Title: Atp6v1f (V-type proton ATPase subunit F), Mus musculus [Q9D1K2] (entries 1 to 181 of 362)

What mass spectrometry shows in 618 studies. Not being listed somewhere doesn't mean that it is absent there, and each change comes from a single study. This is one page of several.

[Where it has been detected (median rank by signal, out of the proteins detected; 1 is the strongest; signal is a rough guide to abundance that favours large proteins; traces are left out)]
midbrain [#240 of 5100 (1 study)]
frontal cortex [#320 of 4200 (3 studies, 250 to 340)]
mini-oocytes [#390 of 6000 (1 study)]
macrophages [#400 of 5500 (2 studies, 360 to 430)]
hippocampal CA pyramidal cell layer [#340 of 3800 (1 study)]
oocytes and preimplantation embryos [#280 of 2600 (1 study)]
olfactory bulb [#410 of 5200 (2 studies, 300 to 510)]
Hoxb8-derived macrophages [#430 of 5100 (2 studies, 380 to 480)]
full-grown oocytes [#350 of 3200 (2 studies, 280 to 420)]
striatum [#440 of 4900 (10 studies, middle half 340 to 690)]
dentate gyrus granule cell layer [#390 of 3700 (1 study)]
pluripotent stem cells [#580 of 7000 (1 study)]
mast cells [#570 of 6600 (1 study)]
splenic red pulp macrophages [#590 of 6400 (1 study)]
hypothalamus [#510 of 3900 (9 studies, middle half 430 to 740)]
hippocampus [#540 of 4200 (45 studies, middle half 460 to 840)]
cortex [#480 of 3400 (4 studies, 410 to 520)]
brain [#610 of 5000 (43 studies, middle half 440 to 920)]
dentate gyrus [#540 of 3800 (2 studies, 460 to 620)]
peritoneal macrophages [#750 of 6800 (1 study)]
renal proximal tubule cells [#430 of 2000 (1 study)]
cerebral cortex [#640 of 4500 (15 studies, middle half 530 to 1000)]
fetal liver HSPCs [#600 of 3800 (1 study)]
motor cortex [#440 of 2100 (1 study)]
gonadal white adipocytes [#860 of 7600 (1 study)]
hippocampal neurons [#880 of 7300 (2 studies, 780 to 970)]
immortalized bone marrow-derived macrophages [#730 of 4400 (5 studies, 330 to 1700)]
ventral tegmental area [#640 of 3200 (1 study)]
alveolar macrophages [#710 of 4000 (1 study)]
MIN6 cells [#870 of 5600 (2 studies, 690 to 1000)]
kidney tubules [#920 of 6100 (2 studies, 870 to 980)]
liver-recruited macrophages [#810 of 4600 (1 study)]
neural retina [#940 of 6200 (2 studies, 840 to 1000)]
cerebellum [#720 of 3600 (11 studies, middle half 600 to 860)]
cultured hippocampal neurons [#800 of 4400 (1 study)]
astrocytes [#1000 of 6800 (2 studies, 890 to 1100)]
mixed forebrain culture [#720 of 3300 (1 study)]
bone marrow-derived macrophages [#740 of 3600 (13 studies, middle half 640 to 1100)]
pancreatic islets [#950 of 5700 (4 studies, 620 to 1400)]
spinal cord [#740 of 3400 (4 studies, 480 to 980)]
cortico-hippocampal neurons [#790 of 3800 (1 study)]
thalamus [#930 of 5200 (2 studies, 650 to 1200)]
retina [#880 of 4400 (11 studies, middle half 670 to 1100)]
corpus callosum [#960 of 5100 (2 studies, 650 to 1300)]
kidney [#970 of 5100 (25 studies, middle half 780 to 1300)]
prefrontal cortex [#1000 of 5600 (4 studies, 550 to 1100)]
nucleus accumbens [#590 of 1700 (4 studies, 350 to 720)]
cortical neurons [#1000 of 5200 (8 studies, middle half 740 to 1500)]
Purkinje cells [#740 of 2600 (1 study)]
BMA3.1A7 cells [#1100 of 5500 (1 study)]
embryonic cerebral cortex [#1100 of 6200 (2 studies, 1100 to 1200)]
BV-2 cells [#1100 of 6000 (5 studies, 620 to 1600)]
gonadal adipose tissue [#1200 of 6400 (1 study)]
osteoclasts [#870 of 3400 (1 study)]
2-cell embryo [#720 of 2200 (1 study)]
pancreatic beta cells [#800 of 2700 (2 studies, 280 to 1300)]
preosteoclasts [#1200 of 5600 (1 study)]
Hoxb8-derived neutrophils [#980 of 3900 (1 study)]
Neuro-2a cells [#1100 of 5200 (4 studies, 790 to 4500)]
medial forebrain bundle [#610 of 1500 (1 study)]
peripheral nerve [#880 of 2900 (1 study)]
ventral mesencephalon [#620 of 1500 (1 study)]
small cell lung cancer cells [#1200 of 5700 (1 study)]
pancreatic cancer cells [#1400 of 7100 (1 study)]
4-cell embryo [#1000 of 3600 (2 studies, 700 to 1300)]
kidney cortex [#710 of 1700 (2 studies, 560 to 850)]
bone marrow-derived dendritic cells [#920 of 2900 (2 studies, 760 to 1100)]
bone marrow-derived macrophages (Mus musculus with Mycobacterium avium) [#800 of 2100 (1 study)]
KP-1 cells [#1000 of 3600 (1 study)]
GT1-7 cells [#1100 of 3700 (1 study)]
bone marrow inflammatory monocytes [#1400 of 6700 (1 study)]
spinal cord macrophages [#1600 of 8400 (1 study)]
microglia [#1300 of 5600 (8 studies, middle half 1100 to 1600)]
T cells [#1600 of 7400 (1 study)]
intestine [#1600 of 7800 (2 studies, 880 to 2300)]
hematopoietic progenitor cells [#1500 of 6600 (1 study)]
bone marrow-derived dendritic cells (Mus musculus with Murine coronavirus) [#930 of 2600 (1 study)]
1-cell embryo [#830 of 2000 (2 studies, 640 to 1000)]
glomeruli [#1800 of 9700 (1 study)]
large intestine [#1600 of 7300 (1 study)]
N9 microglia [#1500 of 6300 (1 study)]
caudate putamen [#730 of 1500 (1 study)]
hepatocytes [#1500 of 6600 (3 studies, 1100 to 3900)]
KPK cells [#1200 of 3700 (1 study)]
mammary xenograft tumor (Homo sapiens with Mus musculus) [#1700 of 8100 (1 study)]
dorsal root ganglion [#1700 of 7900 (3 studies, 1100 to 5200)]
forebrain [#1300 of 4700 (2 studies, 380 to 2300)]
Hoxb8 progenitor cells [#1400 of 4800 (1 study)]
MII oocytes [#1400 of 5200 (3 studies, 760 to 3300)]
adipose tissue [#1600 of 6500 (1 study)]
epididymal white adipose tissue [#1500 of 5500 (4 studies, 1200 to 2400)]
RAW264.7 cells (Mus musculus with Streptococcus suis) [#1100 of 2800 (1 study)]
granulosa cells [#1100 of 3200 (1 study)]
neural progenitor cells [#1400 of 4600 (2 studies, 1300 to 1400)]
subcutaneous white adipose tissue [#1600 of 6100 (3 studies, 1100 to 1600)]
spermatocytes [#1700 of 7000 (1 study)]
femur [#1600 of 6200 (1 study)]
Renca cells [#630 of 920 (1 study)]
bone marrow [#1600 of 6200 (3 studies, 1600 to 2500)]
tendon [#1000 of 2300 (1 study)]
cerebral microvessels [#1000 of 2300 (1 study)]
forearm bone [#1700 of 6400 (1 study)]
Y1 cells [#1200 of 3400 (1 study)]
blood progenitor cells [#2000 of 8300 (1 study)]
oocytes [#1100 of 2800 (6 studies, 570 to 1900)]
RAW264.7 cells [#1500 of 4900 (5 studies, 530 to 2200)]
morula [#1400 of 4300 (2 studies, 760 to 2100)]
8-cell embryo [#1400 of 3900 (2 studies, 980 to 1800)]
bEnd.3 cells [#1600 of 5300 (2 studies, 1200 to 2100)]
Paneth cells (Mus musculus with Salmonella enterica) [#1500 of 4600 (1 study)]
3T3-L1 adipocytes [#1200 of 3000 (1 study)]
primary neurons [#2200 of 9200 (1 study)]
liver sinusoidal endothelial cells [#1800 of 6500 (1 study)]
suprachiasmatic nucleus [#900 of 1500 (1 study)]
sciatic nerve [#1700 of 5500 (6 studies, 1000 to 2300)]
reticulocytes [#1000 of 2000 (1 study)]
tibialis anterior muscle [#1000 of 1900 (1 study)]
Paneth cells [#1600 of 4600 (1 study)]
round spermatids [#1800 of 6100 (2 studies, 1800 to 1900)]
immortalized macrophages [#1400 of 3400 (2 studies, 1300 to 1500)]
metaphase II oocytes [#970 of 1600 (1 study)]
brown adipose tissue [#1700 of 5300 (6 studies, 1100 to 5200)]
thymus [#2100 of 7800 (3 studies, 1700 to 2800)]
muscle [#1400 of 3500 (2 studies, 910 to 1900)]
embryonic stem cells [#1700 of 4900 (26 studies, middle half 1300 to 2000)]
paw skin [#2000 of 6900 (2 studies, 1600 to 2400)]
urine [#1100 of 2000 (1 study)]
pelvis [#1900 of 6100 (1 study)]
prostate [#1400 of 3100 (2 studies)]
saliva [#1300 of 2700 (1 study)]
lung adenocarcinoma cells [#1800 of 5500 (1 study)]
activated T cells [#1200 of 2300 (1 study)]
pancreatic cancer organoids [#1800 of 5100 (1 study)]
neuroblastoma tumor [#2300 of 8200 (2 studies, 1400 to 3100)]
testis [#1900 of 5900 (7 studies, 1200 to 4400)]
colon [#2200 of 7500 (5 studies, 1500 to 3300)]
AML cells [#1900 of 5600 (1 study)]
quadriceps muscle [#1700 of 4700 (2 studies, 690 to 2800)]
B16-F10 cells [#2200 of 7400 (1 study)]
colon epithelium (Mus musculus with Citrobacter rodentium) [#2100 of 6300 (1 study)]
distal colon [#2000 of 6000 (1 study)]
lens [#1500 of 3100 (2 studies, 1400 to 1500)]
glomerulus [#1700 of 4200 (5 studies, 940 to 1900)]
spleen [#2200 of 6600 (11 studies, middle half 1700 to 3000)]
skin [#1400 of 2700 (3 studies, 1000 to 2200)]
intestinal crypts [#1700 of 4100 (1 study)]
lung neutrophils [#1700 of 4200 (1 study)]
proximal colon [#2100 of 5900 (1 study)]
synovial fluid [#1200 of 2000 (1 study)]
LSK hematopoietic stem and progenitor cells [#1100 of 1500 (1 study)]
peritoneal exudate cells [#1900 of 4700 (1 study)]
IMG microglial cells [#2400 of 7700 (2 studies, 2200 to 2600)]
lung tumor [#1900 of 5000 (2 studies, 1400 to 2500)]
monocytic MDSCs [#1200 of 1900 (1 study)]
type II pneumocytes [#1100 of 1600 (1 study)]
lung [#2200 of 6300 (14 studies, middle half 1600 to 2800)]
brain endothelial cells [#1800 of 4300 (5 studies, 1400 to 2800)]
neocortex [#2000 of 5100 (1 study)]
C2C12 myotubes [#1700 of 3700 (4 studies, 1200 to 2200)]
ileum [#2200 of 6100 (1 study)]
pancreas [#2400 of 7400 (2 studies, 1800 to 3000)]
CD8+ T cells [#2300 of 6700 (12 studies, middle half 1700 to 2900)]
neural stem cells [#1800 of 4000 (3 studies, 1400 to 2100)]
hippocampal slice culture [#1200 of 1700 (1 study)]
reprogrammed hepatocytes [#1700 of 3800 (1 study)]
colon (Mus musculus with Citrobacter rodentium) [#1900 of 4700 (1 study)]
kidney abscess (Mus musculus with Staphylococcus aureus) [#1300 of 2100 (1 study)]
inhibitory forebrain neurons [#1700 of 3800 (1 study)]
sublingual gland [#1800 of 3900 (1 study)]
γδT17 cells [#2200 of 6100 (1 study)]
hippocampal graft (Homo sapiens with Mus musculus) [#2500 of 7600 (1 study)]
NSC-34 cells [#2300 of 6300 (1 study)]
bone marrow neutrophils [#1900 of 4100 (2 studies, 1700 to 2000)]
calvaria [#2000 of 4600 (1 study)]
stomach [#2600 of 7700 (3 studies, 1800 to 3100)]
sperm [#1900 of 4200 (1 study)]
CD4+ T cells [#2300 of 6100 (5 studies, 1900 to 4800)]
colon epithelial cells [#2300 of 5800 (4 studies, 2000 to 2500)]
embryo [#2200 of 5400 (2 studies, 1600 to 2800)]
skeletal muscle [#1900 of 3800 (7 studies, 1300 to 3200)]
liver [#2200 of 5400 (53 studies, middle half 1800 to 2700)]